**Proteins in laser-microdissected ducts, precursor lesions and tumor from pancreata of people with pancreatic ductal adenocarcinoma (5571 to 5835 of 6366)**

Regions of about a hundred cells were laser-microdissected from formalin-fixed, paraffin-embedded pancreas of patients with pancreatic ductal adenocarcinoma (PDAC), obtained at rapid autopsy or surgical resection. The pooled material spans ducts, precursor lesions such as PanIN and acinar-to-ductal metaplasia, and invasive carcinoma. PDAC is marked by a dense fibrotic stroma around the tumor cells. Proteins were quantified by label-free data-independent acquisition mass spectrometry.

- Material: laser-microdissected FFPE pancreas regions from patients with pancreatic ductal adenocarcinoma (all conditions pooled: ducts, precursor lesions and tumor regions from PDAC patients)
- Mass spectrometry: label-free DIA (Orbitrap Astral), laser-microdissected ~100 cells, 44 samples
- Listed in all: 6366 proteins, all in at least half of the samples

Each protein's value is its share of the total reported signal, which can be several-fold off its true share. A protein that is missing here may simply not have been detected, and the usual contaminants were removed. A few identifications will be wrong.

Rank	Gene name	Protein	Amount (ppm)
5571	SLC25A15	Mitochondrial ornithine transporter 1	9.8
5572	PHF23	PHD finger protein 23	9.8
5573	MRPL57	Large ribosomal subunit protein mL63	9.8
5574	CELSR1	Cadherin EGF LAG seven-pass G-type receptor 1	9.8
5575	RAI1	Retinoic acid-induced protein 1	9.8
5576	PTPN14	Tyrosine-protein phosphatase non-receptor type 14	9.8
5577	CTDNEP1	CTD nuclear envelope phosphatase 1	9.7
5578	NHLRC3	NHL repeat-containing protein 3	9.7
5579	TDRD3	Tudor domain-containing protein 3	9.7
5580	TM7SF2	Delta(14)-sterol reductase TM7SF2	9.7
5581	ZNF800	Zinc finger protein 800	9.7
5582	ADIRF	Adipogenesis regulatory factor	9.7
5583	PUM2	Pumilio homolog 2	9.7
5584	BRD8	Bromodomain-containing protein 8	9.7
5585	GGA3	ADP-ribosylation factor-binding protein GGA3	9.7
5586	AGPAT4	1-acyl-sn-glycerol-3-phosphate acyltransferase delta	9.7
5587	TNFRSF6B	Tumor necrosis factor receptor superfamily member 6B	9.7
5588	IGLV6-57	Immunoglobulin lambda variable 6-57	9.7
5589	BNIP3L	BCL2/adenovirus E1B 19 kDa protein-interacting protein 3-like	9.7
5590	QPRT	Nicotinate-nucleotide pyrophosphorylase [carboxylating]	9.6
5591	TMEM128	Transmembrane protein 128	9.6
5592	RPF1	Ribosome production factor 1	9.6
5593	HMGN5	High mobility group nucleosome-binding domain-containing protein 5	9.6
5594	FECH	Ferrochelatase, mitochondrial	9.6
5595	PIK3CB	Phosphatidylinositol 4,5-bisphosphate 3-kinase catalytic subunit beta isoform	9.6
5596	PREPL	Prolyl endopeptidase-like	9.6
5597	ME3	NADP-dependent malic enzyme, mitochondrial	9.6
5598	ATRIP	ATR-interacting protein	9.6
5599	HCCS	Holocytochrome c-type synthase	9.6
5600	ALKBH4	Alpha-ketoglutarate-dependent dioxygenase alkB homolog 4	9.6
5601	CDK18	Cyclin-dependent kinase 18	9.5
5602	WDR7	WD repeat-containing protein 7	9.5
5603	DHFR	Dihydrofolate reductase	9.5
5604	TMEM65	Transmembrane protein 65	9.5
5605	IFT74	Intraflagellar transport protein 74 homolog	9.5
5606	NFATC2	Nuclear factor of activated T-cells, cytoplasmic 2	9.5
5607	DNTTIP1	Deoxynucleotidyltransferase terminal-interacting protein 1	9.5
5608	NCOA2	Nuclear receptor coactivator 2	9.5
5609	NUDT1	Oxidized purine nucleoside triphosphate hydrolase	9.5
5610	MSRB2	Methionine-R-sulfoxide reductase B2, mitochondrial	9.5
5611	NDUFV3	NADH dehydrogenase [ubiquinone] flavoprotein 3, mitochondrial	9.5
5612	OGFOD3	2-oxoglutarate and iron-dependent oxygenase domain-containing protein 3	9.4
5613	INTS12	Integrator complex subunit 12	9.4
5614	CBL	E3 ubiquitin-protein ligase CBL	9.4
5615	ATG2B	Autophagy-related protein 2 homolog B	9.4
5616	DCAF5	DDB1- and CUL4-associated factor 5	9.4
5617	RNF220	E3 ubiquitin-protein ligase RNF220	9.4
5618	UBP1	Upstream-binding protein 1	9.4
5619	TOR3A	Torsin-3A	9.4
5620	KIF1C	Kinesin-like protein KIF1C	9.4
5621	CTH	Cystathionine gamma-lyase	9.4
5622	FAR1	Fatty acyl-CoA reductase 1	9.4
5623	MED13L	Mediator of RNA polymerase II transcription subunit 13-like	9.4
5624	GAL3ST4	Galactose-3-O-sulfotransferase 4	9.3
5625	ROGDI	Protein rogdi homolog	9.3
5626	TEX261	Protein TEX261	9.3
5627	NOM1	Nucleolar MIF4G domain-containing protein 1	9.3
5628	PTPRG	Receptor-type tyrosine-protein phosphatase gamma	9.3
5629	DUSP12	Dual specificity protein phosphatase 12	9.3
5630	OAF	Out at first protein homolog	9.3
5631	MAFG	Transcription factor MafG	9.3
5632	PON1	Serum paraoxonase/arylesterase 1	9.3
5633	SERPIND1	Heparin cofactor 2	9.3
5634	PICK1	PRKCA-binding protein	9.3
5635	ARSL	Arylsulfatase L	9.3
5636	YTHDF1	YTH domain-containing family protein 1	9.3
5637	BABAM2	BRISC and BRCA1-A complex member 2	9.3
5638	SLC35E1	Solute carrier family 35 member E1	9.2
5639	TRAPPC13	Trafficking protein particle complex subunit 13	9.2
5640	PHF1	PHD finger protein 1	9.2
5641	IGLV4-69	Immunoglobulin lambda variable 4-69	9.2
5642	ARL4C	ADP-ribosylation factor-like protein 4C	9.2
5643	NSL1	Kinetochore-associated protein NSL1 homolog	9.2
5644	NPC1L1	NPC1-like intracellular cholesterol transporter 1	9.2
5645	PPP2R5C	Serine/threonine-protein phosphatase 2A 56 kDa regulatory subunit gamma isoform	9.2
5646	RILPL1	RILP-like protein 1	9.2
5647	AVEN	Cell death regulator Aven	9.2
5648	UBE2J1	Ubiquitin-conjugating enzyme E2 J1	9.2
5649	RGS3	Regulator of G-protein signaling 3	9.1
5650	C14orf119	Uncharacterized protein C14orf119	9.1
5651	SLC2A10	Solute carrier family 2, facilitated glucose transporter member 10	9.1
5652	MRM1	rRNA methyltransferase 1, mitochondrial	9.1
5653	TUBGCP4	Gamma-tubulin complex component 4	9.1
5654	CSNK1E	Casein kinase I isoform epsilon	9.1
5655	RBM4B	RNA-binding protein 4B	9.1
5656	UXT	Protein UXT	9.1
5657	TLE1	Transducin-like enhancer protein 1	9.1
5658	CADM1	Cell adhesion molecule 1	9.1
5659	UVRAG	UV radiation resistance-associated gene protein	9.1
5660	CD5L	CD5 antigen-like	9.1
5661	BBS2	BBSome complex member BBS2	9.1
5662	SAA4	Serum amyloid A-4 protein	9.1
5663	FBXL20	F-box/LRR-repeat protein 20	9
5664	SETDB1	Histone-lysine N-methyltransferase SETDB1	9
5665	PORCN	Protein-serine O-palmitoleoyltransferase porcupine	9
5666	SLC35A1	CMP-sialic acid transporter	9
5667	MED28	Mediator of RNA polymerase II transcription subunit 28	9
5668	UBR3	E3 ubiquitin-protein ligase UBR3	9
5669	CIZ1	Cip1-interacting zinc finger protein	9
5670	NCAPG	Condensin complex subunit 3	9
5671	BST1	ADP-ribosyl cyclase/cyclic ADP-ribose hydrolase 2	9
5672	MED1	Mediator of RNA polymerase II transcription subunit 1	9
5673	XPO6	Exportin-6	8.9
5674	PPP4R3B	Serine/threonine-protein phosphatase 4 regulatory subunit 3B	8.9
5675	IGHMBP2	DNA-binding protein SMUBP-2	8.9
5676	VARS2	Valine--tRNA ligase, mitochondrial	8.9
5677	MAP3K4	Mitogen-activated protein kinase kinase kinase 4	8.9
5678	CUSTOS	Protein CUSTOS	8.9
5679	DPP4	Dipeptidyl peptidase 4	8.9
5680	PAFAH2	Platelet-activating factor acetylhydrolase 2, cytoplasmic	8.9
5681	COA4	Cytochrome c oxidase assembly factor 4 homolog, mitochondrial	8.9
5682	RMND1	Required for meiotic nuclear division protein 1 homolog	8.9
5683	STK25	Serine/threonine-protein kinase 25	8.8
5684	ABCD4	Lysosomal cobalamin transporter ABCD4	8.8
5685	CLN6	Ceroid-lipofuscinosis neuronal protein 6	8.8
5686	RPS29	Small ribosomal subunit protein uS14	8.8
5687	C4B	Complement C4-B	8.8
5688	LSM4	U6 snRNA-associated Sm-like protein LSm4	8.8
5689	POLG2	DNA polymerase subunit gamma-2	8.7
5690	CBX4	E3 SUMO-protein ligase CBX4	8.7
5691	PIGG	GPI ethanolamine phosphate transferase 2, catalytic subunit	8.7
5692	MTG1	Mitochondrial ribosome-associated GTPase 1	8.7
5693	RBM45	RNA-binding protein 45	8.7
5694	COMP	Cartilage oligomeric matrix protein	8.7
5695	REEP4	Receptor expression-enhancing protein 4	8.7
5696	CDK12	Cyclin-dependent kinase 12	8.7
5697	ZKSCAN1	Zinc finger protein with KRAB and SCAN domains 1	8.7
5698	IKBKG	NF-kappa-B essential modulator	8.7
5699	PPP1R3D	Protein phosphatase 1 regulatory subunit 3D	8.7
5700	PISD	Phosphatidylserine decarboxylase proenzyme, mitochondrial	8.7
5701	NAA35	N-alpha-acetyltransferase 35, NatC auxiliary subunit	8.7
5702	PIGQ	Phosphatidylinositol N-acetylglucosaminyltransferase subunit Q	8.7
5703	MEST	Mesoderm-specific transcript homolog protein	8.7
5704	RING1	E3 ubiquitin-protein ligase RING1	8.7
5705	F10	Coagulation factor X	8.6
5706	CACTIN	Splicing factor Cactin	8.6
5707	VPS13D	Intermembrane lipid transfer protein VPS13D	8.6
5708	IVNS1ABP	Influenza virus NS1A-binding protein	8.6
5709	PLXNA1	Plexin-A1	8.6
5710	FASTKD2	FAST kinase domain-containing protein 2, mitochondrial	8.6
5711	PHYH	Phytanoyl-CoA dioxygenase, peroxisomal	8.6
5712	TMEM208	Transmembrane protein 208	8.6
5713	MICU2	Calcium uptake protein 2, mitochondrial	8.6
5714	CRACD	Capping protein-inhibiting regulator of actin dynamics	8.6
5715	MTFR1L	Mitochondrial fission regulator 1-like	8.6
5716	MXRA8	Matrix remodeling-associated protein 8	8.6
5717	CA9	Carbonic anhydrase 9	8.6
5718	GLT8D1	Glycosyltransferase 8 domain-containing protein 1	8.5
5719	SLC29A1	Equilibrative nucleoside transporter 1	8.5
5720	DMD	Dystrophin	8.5
5721	ECSIT	Evolutionarily conserved signaling intermediate in Toll pathway, mitochondrial	8.5
5722	NKAP	NF-kappa-B-activating protein	8.5
5723	PRKAG2	5'-AMP-activated protein kinase subunit gamma-2	8.5
5724	FAM83B	Protein FAM83B	8.5
5725	DCP1B	mRNA-decapping enzyme 1B	8.5
5726	EED	Polycomb protein EED	8.5
5727	LENG8	Leukocyte receptor cluster member 8	8.5
5728	PRX	Periaxin	8.5
5729	TAF4	Transcription initiation factor TFIID subunit 4	8.5
5730	ACSS3	Acyl-CoA synthetase short-chain family member 3, mitochondrial	8.5
5731	MAP2K7	Dual specificity mitogen-activated protein kinase kinase 7	8.4
5732	RALGAPA1	Ral GTPase-activating protein subunit alpha-1	8.4
5733	CDC42EP5	Cdc42 effector protein 5	8.4
5734	ATP6V0A2	V-type proton ATPase 116 kDa subunit a 2	8.4
5735	TFB2M	Dimethyladenosine transferase 2, mitochondrial	8.4
5736	DPH1	2-(3-amino-3-carboxypropyl)histidine synthase subunit 1	8.4
5737	RBPJ	Recombining binding protein suppressor of hairless	8.4
5738	DCLK1	Serine/threonine-protein kinase DCLK1	8.3
5739	ARIH2	E3 ubiquitin-protein ligase ARIH2	8.3
5740	NUP42	Nucleoporin NUP42	8.3
5741	NECTIN1	Nectin-1	8.3
5742	PLXND1	Plexin-D1	8.3
5743	ERF	ETS domain-containing transcription factor ERF	8.3
5744	BLTP2	Bridge-like lipid transfer protein family member 2	8.3
5745	ARVCF	Splicing regulator ARVCF	8.3
5746	MTMR14	Phosphatidylinositol-3,5-bisphosphate 3-phosphatase MTMR14	8.3
5747	PTPMT1	Phosphatidylglycerophosphatase and protein-tyrosine phosphatase 1	8.3
5748	PRR12	Proline-rich protein 12	8.3
5749	SNIP1	Smad nuclear-interacting protein 1	8.3
5750	KMT2A	Histone-lysine N-methyltransferase 2A	8.3
5751	OMA1	Metalloendopeptidase OMA1, mitochondrial	8.3
5752	PRH1	Salivary acidic proline-rich phosphoprotein 1/2	8.3
5753	CNOT6L	CCR4-NOT transcription complex subunit 6-like	8.3
5754	PSMG3	Proteasome assembly chaperone 3	8.3
5755	FHIT	Bis(5'-adenosyl)-triphosphatase	8.2
5756	PTPRJ	Receptor-type tyrosine-protein phosphatase eta	8.2
5757	TK1	Thymidine kinase, cytosolic	8.2
5758	FBXW11	F-box/WD repeat-containing protein 11	8.2
5759	GIGYF1	GRB10-interacting GYF protein 1	8.2
5760	PLSCR4	Phospholipid scramblase 4	8.2
5761	RANBP9	Ran-binding protein 9	8.2
5762	CYBB	NADPH oxidase 2	8.2
5763	CREG1	Protein CREG1	8.2
5764	RFX5	DNA-binding protein RFX5	8.2
5765	PPFIBP2	Liprin-beta-2	8.2
5766	PRKAR2B	cAMP-dependent protein kinase type II-beta regulatory subunit	8.2
5767	ERO1B	ERO1-like protein beta	8.2
5768	SLC20A1	Sodium-dependent phosphate transporter 1	8.2
5769	IFRD2	Interferon-related developmental regulator 2	8.2
5770	ZDHHC20	Palmitoyltransferase ZDHHC20	8.1
5771	POMP	Proteasome maturation protein	8.1
5772	DDA1	DET1- and DDB1-associated protein 1	8.1
5773	RTL8B	Retrotransposon Gag-like protein 8B	8.1
5774	CPB2	Carboxypeptidase B2	8.1
5775	YIF1A	Protein YIF1A	8.1
5776	ATAD2	ATPase family AAA domain-containing protein 2	8.1
5777	AFAP1L2	Actin filament-associated protein 1-like 2	8.1
5778	THG1L	Probable tRNA(His) guanylyltransferase	8.1
5779	FAM8A1	Protein FAM8A1	8.1
5780	CDK19	Cyclin-dependent kinase 19	8.1
5781	YJU2	Splicing factor YJU2	8.1
5782	CABIN1	Calcineurin-binding protein cabin-1	8.1
5783	FAM118B	Protein FAM118B	8.1
5784	TSC22D3	TSC22 domain family protein 3	8.1
5785	RABEPK	Rab9 effector protein with kelch motifs	8.1
5786	HSPA12A	Heat shock 70 kDa protein 12A	8
5787	MPLKIP	M-phase-specific PLK1-interacting protein	8
5788	IQGAP3	Ras GTPase-activating-like protein IQGAP3	8
5789	MAMDC2	MAM domain-containing protein 2	8
5790	COX15	Heme A synthase COX15	8
5791	NLRP2	NACHT, LRR and PYD domains-containing protein 2	8
5792	PBX1	Pre-B-cell leukemia transcription factor 1	8
5793	RIPOR1	Rho family-interacting cell polarization regulator 1	8
5794	ELN	Elastin	8
5795	TTC5	Tetratricopeptide repeat protein 5	8
5796	KLHDC4	Kelch domain-containing protein 4	8
5797	ALS2CL	ALS2 C-terminal-like protein	8
5798	TXNL4A	Thioredoxin-like protein 4A	8
5799	NTAN1	Protein N-terminal asparagine amidohydrolase	8
5800	HDAC4	Histone deacetylase 4	7.9
5801	PPP2R1B	Serine/threonine-protein phosphatase 2A 65 kDa regulatory subunit A beta isoform	7.9
5802	HIRIP3	HIRA-interacting protein 3	7.9
5803	ANKRD27	Ankyrin repeat domain-containing protein 27	7.9
5804	CDIPT	CDP-diacylglycerol--inositol 3-phosphatidyltransferase	7.9
5805	MLST8	Target of rapamycin complex subunit LST8	7.9
5806	PACS2	Phosphofurin acidic cluster sorting protein 2	7.9
5807	MED6	Mediator of RNA polymerase II transcription subunit 6	7.9
5808	HIRA	Protein HIRA	7.9
5809	KCTD5	BTB/POZ domain-containing protein KCTD5	7.9
5810	CNRIP1	CB1 cannabinoid receptor-interacting protein 1	7.8
5811	SPRYD7	SPRY domain-containing protein 7	7.8
5812	TMCC3	Transmembrane and coiled-coil domain protein 3	7.8
5813	TMEM68	DGAT1/2-independent enzyme synthesizing storage lipids	7.8
5814	SCGB1D2	Secretoglobin family 1D member 2	7.8
5815	ATN1	Atrophin-1	7.8
5816	MORF4L1	Mortality factor 4-like protein 1	7.8
5817	COQ8B	Atypical kinase COQ8B, mitochondrial	7.8
5818	MLKL	Mixed lineage kinase domain-like protein	7.8
5819	FTSJ1	tRNA (cytidine(32)/guanosine(34)-2'-O)-methyltransferase	7.7
5820	NMT2	Glycylpeptide N-tetradecanoyltransferase 2	7.7
5821	LMTK2	Serine/threonine-protein kinase LMTK2	7.7
5822	GTF2H4	General transcription factor IIH subunit 4	7.7
5823	SACS	Sacsin	7.7
5824	TMEM102	Transmembrane protein 102	7.7
5825	SSU72	RNA polymerase II subunit A C-terminal domain phosphatase SSU72	7.7
5826	DCAF6	DDB1- and CUL4-associated factor 6	7.7
5827	NEDD4	E3 ubiquitin-protein ligase NEDD4	7.7
5828	TBC1D1	TBC1 domain family member 1	7.7
5829	TMEM63B	Mechanosensitive cation channel TMEM63B	7.7
5830	RUNDC1	RUN domain-containing protein 1	7.7
5831	CHTF18	Chromosome transmission fidelity protein 18 homolog	7.7
5832	MCTP2	Multiple C2 and transmembrane domain-containing protein 2	7.7
5833	TTC13	Tetratricopeptide repeat protein 13	7.7
5834	FXN	Frataxin, mitochondrial	7.7
5835	KALRN	Kalirin	7.7